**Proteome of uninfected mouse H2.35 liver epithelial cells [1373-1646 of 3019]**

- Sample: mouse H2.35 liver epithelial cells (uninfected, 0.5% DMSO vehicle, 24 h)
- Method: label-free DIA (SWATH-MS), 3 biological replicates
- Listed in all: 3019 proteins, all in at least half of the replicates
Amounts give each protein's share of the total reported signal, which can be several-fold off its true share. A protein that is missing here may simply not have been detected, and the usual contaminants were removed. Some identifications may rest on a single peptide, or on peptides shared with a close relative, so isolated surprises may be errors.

1373. Prkra Interferon-inducible double-stranded RNA-dependent protein kinase activator A [Q9WTX2]  35 ppm
1374. Plcb3 1-phosphatidylinositol 4,5-bisphosphate phosphodiesterase beta-3 [P51432]  35 ppm
1375. Necap2 Adaptin ear-binding coat-associated protein 2 [Q9D1J1]  34 ppm
1376. Exosc4 Exosome complex component RRP41 [Q921I9]  34 ppm
1377. Esyt2 Extended synaptotagmin-2 [Q3TZZ7]  34 ppm
1378. Fxr2 Fragile X mental retardation, autosomal homolog 2 [Q6P5B5]  34 ppm
1379. Cd151 CD151 antigen [O35566]  34 ppm
1380. Mrpl53 Large ribosomal subunit protein mL53 [Q9D1H8]  34 ppm
1381. Dnajb1 DnaJ homolog subfamily B member 1 [Q9QYJ3]  34 ppm
1382. Tmem14c Transmembrane protein 14C [Q9CQN6]  34 ppm
1383. Akr1b8 Aldose reductase-related protein 2 [P45377]  34 ppm
1384. Pwp2 Periodic tryptophan protein 2 homolog [Q8BU03]  34 ppm
1385. Wdr82 WD repeat-containing protein 82 [Q8BFQ4]  34 ppm
1386. Unc119b Protein unc-119 homolog B [Q8C4B4]  34 ppm
1387. Dnaaf10 Dynein axonemal assembly factor 10 [Q8BGF3]  34 ppm
1388. Htatsf1 17S U2 SnRNP complex component HTATSF1 [Q8BGC0]  34 ppm
1389. Rbm27 RNA-binding protein 27 [Q5SFM8]  34 ppm
1390. Timm8b Mitochondrial import inner membrane translocase subunit Tim8 B [P62077]  34 ppm
1391. Tnpo1 Transportin-1 [Q8BFY9]  34 ppm
1392. Neu1 Sialidase-1 [O35657]  34 ppm
1393. Vamp3 Vesicle-associated membrane protein 3 [P63024]  34 ppm
1394. Tmx1 Thioredoxin-related transmembrane protein 1 [Q8VBT0]  33 ppm
1395. Swap70 Switch-associated protein 70 [Q6A028]  33 ppm
1396. Utp3 Something about silencing protein 10 [Q9JI13]  33 ppm
1397. Cul2 Cullin-2 [Q9D4H8]  33 ppm
1398. Rab8a Ras-related protein Rab-8A [P55258]  33 ppm
1399. Prkci Protein kinase C iota type [Q62074]  33 ppm
1400. Hdhd2 Haloacid dehalogenase-like hydrolase domain-containing protein 2 [Q3UGR5]  33 ppm
1401. Ddi2 Protein DDI1 homolog 2 [A2ADY9]  33 ppm
1402. Vnn1 Pantetheinase [Q9Z0K8]  33 ppm
1403. Fastkd2 FAST kinase domain-containing protein 2, mitochondrial [Q922E6]  33 ppm
1404. Capza2 F-actin-capping protein subunit alpha-2 [P47754]  33 ppm
1405. Aak1 AP2-associated protein kinase 1 [Q3UHJ0]  33 ppm
1406. Sin3a Paired amphipathic helix protein Sin3a [Q60520]  33 ppm
1407. Dctn4 Dynactin subunit 4 [Q8CBY8]  33 ppm
1408. Mrps28 Small ribosomal subunit protein bS1m [Q9CY16]  33 ppm
1409. Ufl1 E3 UFM1-protein ligase 1 [Q8CCJ3]  33 ppm
1410. Nup43 Nucleoporin Nup43 [P59235]  33 ppm
1411. Exosc1 Exosome complex component CSL4 [Q9DAA6]  33 ppm
1412. Ptgr1 Prostaglandin reductase 1 [Q91YR9]  33 ppm
1413. Pdk1 [Pyruvate dehydrogenase (acetyl-transferring)] kinase isozyme 1, mitochondrial [Q8BFP9]  32 ppm
1414. Stk24 Serine/threonine-protein kinase 24 [Q99KH8]  32 ppm
1415. Mrpl54 Large ribosomal subunit protein mL54 [Q9CPW3]  32 ppm
1416. Q3TQI7 Splicing factor C9orf78 homolog  32 ppm
1417. Mdp1 Magnesium-dependent phosphatase 1 [Q9D967]  32 ppm
1418. Crot Peroxisomal carnitine O-octanoyltransferase [Q9DC50]  32 ppm
1419. Cenpv Centromere protein V [Q9CXS4]  32 ppm
1420. Cmss1 Protein CMSS1 [Q9CZT6]  32 ppm
1421. Commd9 COMM domain-containing protein 9 [Q8K2Q0]  32 ppm
1422. Ndufb7 NADH dehydrogenase [ubiquinone] 1 beta subcomplex subunit 7 [Q9CR61]  32 ppm
1423. Pold1 DNA polymerase delta catalytic subunit [P52431]  32 ppm
1424. Mroh1 Maestro heat-like repeat-containing protein family member 1 [E0CZ22]  32 ppm
1425. Akr1b7 Aldo-keto reductase family 1 member B7 [P21300]  32 ppm
1426. Nol10 Nucleolar protein 10 [Q5RJG1]  32 ppm
1427. Exoc3 Exocyst complex component 3 [Q6KAR6]  32 ppm
1428. Otub1 Ubiquitin thioesterase OTUB1 [Q7TQI3]  32 ppm
1429. Gm2a Ganglioside GM2 activator [Q60648]  32 ppm
1430. Ciapin1 Anamorsin [Q8WTY4]  32 ppm
1431. Prps2 Ribose-phosphate pyrophosphokinase 2 [Q9CS42]  32 ppm
1432. Rpp30 Ribonuclease P protein subunit p30 [O88796]  32 ppm
1433. Sod2 Superoxide dismutase [Mn], mitochondrial [P09671]  32 ppm
1434. Scly Selenocysteine lyase [Q9JLI6]  32 ppm
1435. Ebna1bp2 Probable rRNA-processing protein EBP2 [Q9D903]  32 ppm
1436. Rrm2 Ribonucleoside-diphosphate reductase subunit M2 [P11157]  32 ppm
1437. Mrpl21 Large ribosomal subunit protein bL21m [Q9D1N9]  32 ppm
1438. Bcl2l13 Bcl-2-like protein 13 [P59017]  31 ppm
1439. Ago2 Protein argonaute-2 [Q8CJG0]  31 ppm
1440. Upf2 Regulator of nonsense transcripts 2 [A2AT37]  31 ppm
1441. Tubg1 Tubulin gamma-1 chain [P83887]  31 ppm
1442. Bccip BRCA2 and CDKN1A-interacting protein [Q9CWI3]  31 ppm
1443. Actr3b Actin-related protein 3B [Q641P0]  31 ppm, seen in 2 of 3
1444. Ifitm3 Interferon-induced transmembrane protein 3 [Q9CQW9]  31 ppm
1445. Rer1 Protein RER1 [Q9CQU3]  31 ppm
1446. Ndufaf2 NADH dehydrogenase [ubiquinone] 1 alpha subcomplex assembly factor 2 [Q59J78]  31 ppm
1447. Heatr5b HEAT repeat-containing protein 5B [Q8C547]  31 ppm
1448. Ccdc47 PAT complex subunit CCDC47 [Q9D024]  31 ppm
1449. Tfip11 Tuftelin-interacting protein 11 [Q9ERA6]  31 ppm
1450. Bles03 UPF0696 protein C11orf68 homolog [Q8VD62]  31 ppm
1451. Rp2 Protein XRP2 [Q9EPK2]  31 ppm
1452. Cul1 Cullin-1 [Q9WTX6]  31 ppm
1453. Thada tRNA (32-2'-O)-methyltransferase regulator THADA [A8C756]  31 ppm
1454. Tbk1 Serine/threonine-protein kinase TBK1 [Q9WUN2]  31 ppm
1455. Elp2 Elongator complex protein 2 [Q91WG4]  31 ppm
1456. Dctn3 Dynactin subunit 3 [Q9Z0Y1]  31 ppm
1457. Mrps9 Small ribosomal subunit protein uS9m [Q9D7N3]  31 ppm
1458. Vps4a Vacuolar protein sorting-associated protein 4A [Q8VEJ9]  31 ppm
1459. Pclaf PCNA-associated factor [Q9CQX4]  31 ppm
1460. Rfk Riboflavin kinase [Q8CFV9]  30 ppm
1461. Dcakd Dephospho-CoA kinase domain-containing protein [Q8BHC4]  30 ppm
1462. Nol6 Nucleolar protein 6 [Q8R5K4]  30 ppm
1463. Lamtor3 Ragulator complex protein LAMTOR3 [O88653]  30 ppm
1464. Srprb Signal recognition particle receptor subunit beta [P47758]  30 ppm
1465. Ecpas Proteasome adapter and scaffold protein ECM29 [Q6PDI5]  30 ppm
1466. Mrpl22 Large ribosomal subunit protein uL22m [Q8BU88]  30 ppm
1467. Gcc1 GRIP and coiled-coil domain-containing protein 1 [Q9D4H2]  30 ppm
1468. Mrps25 Small ribosomal subunit protein mS25 [Q9D125]  30 ppm
1469. Ptges2 Prostaglandin E synthase 2 [Q8BWM0]  30 ppm
1470. Prkag1 5'-AMP-activated protein kinase subunit gamma-1 [O54950]  30 ppm
1471. Mccc1 Methylcrotonoyl-CoA carboxylase subunit alpha, mitochondrial [Q99MR8]  30 ppm
1472. Hibch 3-hydroxyisobutyryl-CoA hydrolase, mitochondrial [Q8QZS1]  30 ppm
1473. Afg3l1 Mitochondrial inner membrane m-AAA protease component AFG3L1 [Q920A7]  30 ppm
1474. Bri3bp BRI3-binding protein [Q8BXV2]  30 ppm
1475. Vps37b Vacuolar protein sorting-associated protein 37B [Q8R0J7]  30 ppm
1476. Stmn1 Stathmin [P54227]  30 ppm
1477. Galnt2 Polypeptide N-acetylgalactosaminyltransferase 2 [Q6PB93]  30 ppm
1478. Nrm Nurim [Q8VC65]  30 ppm
1479. Exosc7 Exosome complex exonuclease RRP42 [Q9D0M0]  30 ppm
1480. Hddc2 5'-deoxynucleotidase HDDC2 [Q3SXD3]  30 ppm
1481. Rps19bp1 Active regulator of SIRT1 [Q8C6B9]  30 ppm
1482. Cstf2t Cleavage stimulation factor subunit 2 tau variant [Q8C7E9]  30 ppm
1483. Rcn2 Reticulocalbin-2 [Q8BP92]  30 ppm
1484. Ppp1r9b Neurabin-2 [Q6R891]  29 ppm
1485. Cdkn2aip CDKN2A-interacting protein [Q8BI72]  29 ppm
1486. Wdr12 Ribosome biogenesis protein WDR12 [Q9JJA4]  29 ppm
1487. Washc2 WASH complex subunit 2 [Q6PGL7]  29 ppm
1488. Sec16a Protein transport protein Sec16A [E9QAT4]  29 ppm
1489. Emc4 ER membrane protein complex subunit 4 [Q9CZX9]  29 ppm
1490. Gls Glutaminase kidney isoform, mitochondrial [D3Z7P3]  29 ppm
1491. Lsg1 Large subunit GTPase 1 homolog [Q3UM18]  29 ppm
1492. Cwc27 Spliceosome-associated protein CWC27 homolog [Q3TKY6]  29 ppm
1493. Ctdspl2 CTD small phosphatase-like protein 2 [Q8BG15]  29 ppm
1494. Serpinb9 Leukocyte elastase inhibitor [O08797]  29 ppm
1495. Ndufv3 NADH dehydrogenase [ubiquinone] flavoprotein 3, mitochondrial [Q3U422]  29 ppm
1496. Gamt Guanidinoacetate N-methyltransferase [O35969]  29 ppm
1497. Anln Anillin [Q8K298]  29 ppm
1498. Thumpd3 tRNA (guanine(6)-N(2))-methyltransferase THUMP3 [P97770]  29 ppm
1499. Dimt1 Dimethyladenosine transferase [Q9D0D4]  29 ppm
1500. Trappc5 Trafficking protein particle complex subunit 5 [Q9CQA1]  29 ppm
1501. Mmgt1 ER membrane protein complex subunit 5 [Q8K273]  28 ppm
1502. Tmem126a Transmembrane protein 126A [Q9D8Y1]  28 ppm
1503. Psmg3 Proteasome assembly chaperone 3 [Q9CZH3]  28 ppm
1504. Ech1 Delta(3,5)-Delta(2,4)-dienoyl-CoA isomerase, mitochondrial [O35459]  28 ppm
1505. Pbxip1 Pre-B-cell leukemia transcription factor-interacting protein 1 [Q3TVI8]  28 ppm
1506. Pon2 Serum paraoxonase/arylesterase 2 [Q62086]  28 ppm
1507. Lyar Cell growth-regulating nucleolar protein [Q08288]  28 ppm
1508. Mcl1 Induced myeloid leukemia cell differentiation protein Mcl-1 homolog [P97287]  28 ppm
1509. Cdt1 DNA replication factor Cdt1 [Q8R4E9]  28 ppm
1510. Gga2 ADP-ribosylation factor-binding protein GGA2 [Q6P5E6]  28 ppm
1511. Nln Neurolysin, mitochondrial [Q91YP2]  28 ppm
1512. Med13 Mediator of RNA polymerase II transcription subunit 13 [Q5SWW4]  28 ppm
1513. Slc12a9 Solute carrier family 12 member 9 [Q99MR3]  28 ppm
1514. Asah1 Acid ceramidase [Q9WV54]  28 ppm
1515. Rrp1b Ribosomal RNA processing protein 1 homolog B [Q91YK2]  28 ppm
1516. Hacd3 Very-long-chain (3R)-3-hydroxyacyl-CoA dehydratase 3 [Q8K2C9]  28 ppm
1517. Fn3krp Ketosamine-3-kinase [Q8K274]  28 ppm
1518. Ilvbl 2-hydroxyacyl-CoA lyase 2 [Q8BU33]  28 ppm
1519. Gnl3 Guanine nucleotide-binding protein-like 3 [Q8CI11]  28 ppm
1520. Sco2 Protein SCO2 homolog, mitochondrial [Q8VCL2]  28 ppm
1521. Srpra Signal recognition particle receptor subunit alpha [Q9DBG7]  28 ppm
1522. Fdx1 Adrenodoxin, mitochondrial [P46656]  27 ppm
1523. Alkbh5 RNA demethylase ALKBH5 [Q3TSG4]  27 ppm
1524. Smyd5 Protein-lysine N-trimethyltransferase SMYD5 [Q3TYX3]  27 ppm
1525. Ppp1r21 Protein phosphatase 1 regulatory subunit 21 [Q3TDD9]  27 ppm
1526. Dhx29 ATP-dependent RNA helicase DHX29 [Q6PGC1]  27 ppm
1527. Gmppb Mannose-1-phosphate guanylyltransferase catalytic subunit beta [Q8BTZ7]  27 ppm
1528. Champ1 Chromosome alignment-maintaining phosphoprotein 1 [Q8K327]  27 ppm
1529. Poldip3 Polymerase delta-interacting protein 3 [Q8BG81]  27 ppm
1530. Tpr Nucleoprotein TPR [Q7M739]  27 ppm
1531. Gpt2 Alanine aminotransferase 2 [Q8BGT5]  27 ppm
1532. Rnaseh2b Ribonuclease H2 subunit B [Q80ZV0]  27 ppm
1533. Pus7 Pseudouridylate synthase 7 homolog [Q91VU7]  27 ppm
1534. Phf3 PHD finger protein 3 [B2RQG2]  27 ppm
1535. Exosc8 Exosome complex component RRP43 [Q9D753]  27 ppm
1536. Rrp15 RRP15-like protein [Q9CYX7]  27 ppm
1537. Man2b1 Lysosomal alpha-mannosidase [O09159]  27 ppm
1538. Erap1 Endoplasmic reticulum aminopeptidase 1 [Q9EQH2]  27 ppm
1539. Micu2 Calcium uptake protein 2, mitochondrial [Q8CD10]  27 ppm
1540. Rexo2 Oligoribonuclease, mitochondrial [Q9D8S4]  27 ppm
1541. Exoc4 Exocyst complex component 4 [O35382]  27 ppm
1542. Mrps2 Small ribosomal subunit protein uS2m [Q924T2]  27 ppm
1543. Nectin2 Nectin-2 [P32507]  27 ppm
1544. Ripk1 Receptor-interacting serine/threonine-protein kinase 1 [Q60855]  27 ppm
1545. Strip1 Striatin-interacting protein 1 [Q8C079]  27 ppm
1546. Pold2 DNA polymerase delta subunit 2 [O35654]  26 ppm
1547. Stx4 Syntaxin-4 [P70452]  26 ppm
1548. Optn Optineurin [Q8K3K8]  26 ppm
1549. Cpsf2 Cleavage and polyadenylation specificity factor subunit 2 [O35218]  26 ppm
1550. Utp15 U3 small nucleolar RNA-associated protein 15 homolog [Q8C7V3]  26 ppm
1551. Csnk2a2 Casein kinase II subunit alpha' [O54833]  26 ppm
1552. Casp6 Caspase-6 [O08738]  26 ppm
1553. Vwa8 von Willebrand factor A domain-containing protein 8 [Q8CC88]  26 ppm
1554. Cd109 CD109 antigen [Q8R422]  26 ppm
1555. Ddx10 Probable ATP-dependent RNA helicase DDX10 [Q80Y44]  26 ppm
1556. Tsnax Translin-associated protein X [Q9QZE7]  26 ppm
1557. Spryd4 SPRY domain-containing protein 4 [Q91WK1]  26 ppm
1558. Mrpl16 Large ribosomal subunit protein uL16m [Q99N93]  26 ppm
1559. Cdc42bpb Serine/threonine-protein kinase MRCK beta [Q7TT50]  26 ppm
1560. Tubb2a Tubulin beta-2A chain [Q7TMM9]  26 ppm, seen in 2 of 3
1561. Wdr3 WD repeat-containing protein 3 [Q8BHB4]  26 ppm
1562. Msmo1 Methylsterol monooxygenase 1 [Q9CRA4]  26 ppm
1563. Lsm7 U6 snRNA-associated Sm-like protein LSm7 [Q9CQQ8]  26 ppm
1564. Epdr1 Mammalian ependymin-related protein 1 [Q99M71]  26 ppm
1565. Wdr6 tRNA (34-2'-O)-methyltransferase regulator WDR6 [Q99ME2]  26 ppm
1566. Suox Sulfite oxidase, mitochondrial [Q8R086]  26 ppm
1567. Epb41l5 Band 4.1-like protein 5 [Q8BGS1]  26 ppm
1568. Fahd1 Oxaloacetate tautomerase FAHD1, mitochondrial [Q8R0F8]  26 ppm
1569. Rps6ka4 Ribosomal protein S6 kinase alpha-4 [Q9Z2B9]  26 ppm
1570. Rif1 Telomere-associated protein RIF1 [Q6PR54]  26 ppm
1571. Slc7a5 Large neutral amino acids transporter small subunit 1 [Q9Z127]  26 ppm
1572. Timeless Protein timeless homolog [Q9R1X4]  26 ppm
1573. Nceh1 Neutral cholesterol ester hydrolase 1 [Q8BLF1]  26 ppm
1574. Gsta3 Glutathione S-transferase A3 [P30115]  26 ppm
1575. Vps18 Vacuolar protein sorting-associated protein 18 homolog [Q8R307]  25 ppm
1576. Haus5 HAUS augmin-like complex subunit 5 [Q9D786]  25 ppm
1577. Epm2aip1 EPM2A-interacting protein 1 [Q8VEH5]  25 ppm
1578. Ca13 Carbonic anhydrase 13 [Q9D6N1]  25 ppm
1579. Nom1 Nucleolar MIF4G domain-containing protein 1 [Q3UFM5]  25 ppm
1580. Arid2 AT-rich interactive domain-containing protein 2 [E9Q7E2]  25 ppm
1581. Arhgef17 Rho guanine nucleotide exchange factor 17 [Q80U35]  25 ppm
1582. Rabl6 Rab-like protein 6 [Q5U3K5]  25 ppm
1583. Tpp2 Tripeptidyl-peptidase 2 [Q64514]  25 ppm
1584. Praf2 PRA1 family protein 2 [Q9JIG8]  25 ppm
1585. Tbl3 Transducin beta-like protein 3 [Q8C4J7]  25 ppm
1586. Pdcd5 Programmed cell death protein 5 [P56812]  25 ppm
1587. Cyb5r1 NADH-cytochrome b5 reductase 1 [Q9DB73]  25 ppm
1588. Ddx50 ATP-dependent RNA helicase DDX50 [Q99MJ9]  25 ppm
1589. Mvb12a Multivesicular body subunit 12A [Q78HU3]  25 ppm
1590. Patl1 Protein PAT1 homolog 1 [Q3TC46]  25 ppm
1591. Ufc1 Ubiquitin-fold modifier-conjugating enzyme 1 [Q9CR09]  25 ppm
1592. Srp14 Signal recognition particle 14 kDa protein [P16254]  25 ppm
1593. Psmc4 26S proteasome regulatory subunit 6B [P54775]  25 ppm
1594. Ddx54 ATP-dependent RNA helicase DDX54 [Q8K4L0]  25 ppm
1595. Kif4 Chromosome-associated kinesin KIF4 [P33174]  25 ppm
1596. Cda Cytidine deaminase [P56389]  25 ppm
1597. Smpdl3b Acid sphingomyelinase-like phosphodiesterase 3b [P58242]  25 ppm
1598. Prmt3 Protein arginine N-methyltransferase 3 [Q922H1]  25 ppm
1599. Yipf3 Protein YIPF3 [Q3UDR8]  25 ppm
1600. Nop9 Nucleolar protein 9 [Q8BMC4]  25 ppm
1601. Dennd4c DENN domain-containing protein 4C [A6H8H2]  25 ppm
1602. Eif2s3x Eukaryotic translation initiation factor 2 subunit 3, X-linked [Q9Z0N1]  25 ppm
1603. Golga5 Golgin subfamily A member 5 [Q9QYE6]  25 ppm
1604. Nelfe Negative elongation factor E [P19426]  24 ppm
1605. Cc2d1a Coiled-coil and C2 domain-containing protein 1A [Q8K1A6]  24 ppm
1606. Nudt2 Bis(5'-nucleosyl)-tetraphosphatase [asymmetrical] [P56380]  24 ppm
1607. Aldh7a1 Alpha-aminoadipic semialdehyde dehydrogenase [Q9DBF1]  24 ppm
1608. Cfap20 Cilia- and flagella-associated protein 20 [Q8BTU1]  24 ppm
1609. Rae1 mRNA export factor [Q8C570]  24 ppm
1610. Irgq Immunity-related GTPase family Q protein [Q8VIM9]  24 ppm
1611. Ctcf Transcriptional repressor CTCF [Q61164]  24 ppm
1612. Vps11 Vacuolar protein sorting-associated protein 11 homolog [Q91W86]  24 ppm
1613. Lzic Protein LZIC [Q8K3C3]  24 ppm
1614. Cers2 Ceramide synthase 2 [Q924Z4]  24 ppm
1615. Tmem63a Mechanosensitive cation channel TMEM63A [Q91YT8]  24 ppm
1616. Rrp1 Ribosomal RNA processing protein 1 homolog A [P56183]  24 ppm
1617. Glod4 Glyoxalase domain-containing protein 4 [Q9CPV4]  24 ppm
1618. Micos13 MICOS complex subunit MIC13 [Q8R404]  24 ppm
1619. Plekhf1 Pleckstrin homology domain-containing family F member 1 [Q3TB82]  24 ppm
1620. Rwdd1 RWD domain-containing protein 1 [Q9CQK7]  24 ppm
1621. Armc1 Armadillo repeat-containing protein 1 [Q9D7A8]  24 ppm
1622. Slc1a5 Amino acid transporter [Q9ESU7]  24 ppm
1623. Sfr1 Swi5-dependent recombination DNA repair protein 1 homolog [Q8BP27]  24 ppm
1624. Mapkapk2 MAP kinase-activated protein kinase 2 [P49138]  24 ppm
1625. Coa7 Cytochrome c oxidase assembly factor 7 [Q921H9]  24 ppm
1626. Shc1 SHC-transforming protein 1 [P98083]  24 ppm
1627. Dctpp1 dCTP pyrophosphatase 1 [Q9QY93]  24 ppm
1628. Gabpa GA-binding protein alpha chain [Q00422]  23 ppm
1629. Wdr76 WD repeat-containing protein 76 [A6PWY4]  23 ppm
1630. Mien1 Migration and invasion enhancer 1 [Q9CQ86]  23 ppm
1631. Fip1l1 Pre-mRNA 3'-end-processing factor FIP1 [Q9D824]  23 ppm
1632. Ccdc86 Coiled-coil domain-containing protein 86 [Q9JJ89]  23 ppm
1633. Cdc123 Translation initiation factor eIF2 assembly protein [Q8CII2]  23 ppm
1634. Klc4 Kinesin light chain 4 [Q9DBS5]  23 ppm
1635. Gcat 2-amino-3-ketobutyrate coenzyme A ligase, mitochondrial [O88986]  23 ppm
1636. Src Proto-oncogene tyrosine-protein kinase Src [P05480]  23 ppm
1637. Rhot1 Mitochondrial Rho GTPase 1 [Q8BG51]  23 ppm
1638. Csk Tyrosine-protein kinase CSK [P41241]  23 ppm
1639. Mrpl55 Large ribosomal subunit protein mL55 [Q9CZ83]  23 ppm
1640. Poglut1 Protein O-glucosyltransferase 1 [Q8BYB9]  23 ppm
1641. Taco1 Translational activator of cytochrome c oxidase 1 [Q8K0Z7]  23 ppm
1642. Aatf Protein AATF [Q9JKX4]  23 ppm
1643. Hmox2 Heme oxygenase 2 [O70252]  23 ppm
1644. Vma22 Vacuolar ATPase assembly protein VMA22 [Q8VE99]  23 ppm
1645. Smndc1 Survival of motor neuron-related-splicing factor 30 [Q8BGT7]  23 ppm
1646. Utp6 U3 small nucleolar RNA-associated protein 6 homolog [Q8VCY6]  23 ppm